**Os05g0556900 Os05g0556900 protein, Oryza sativa**

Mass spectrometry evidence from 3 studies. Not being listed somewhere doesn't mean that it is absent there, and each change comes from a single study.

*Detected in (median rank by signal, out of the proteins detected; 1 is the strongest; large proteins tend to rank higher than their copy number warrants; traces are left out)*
seedling  #1400 of 4200 (1 study)
shoot (Oryza sativa with Rhizoctonia solani)  #1500 of 4300 (1 study)
shoot  #1500 of 4300 (1 study)
leaf  #6900 of 10000 (1 study)

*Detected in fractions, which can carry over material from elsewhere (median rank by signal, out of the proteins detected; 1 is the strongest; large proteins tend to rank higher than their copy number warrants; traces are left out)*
shoot, extracellular vesicles  #980 of 3900 (1 study)
shoot, extracellular vesicles (Oryza sativa with Rhizoctonia solani)  #940 of 3300 (1 study)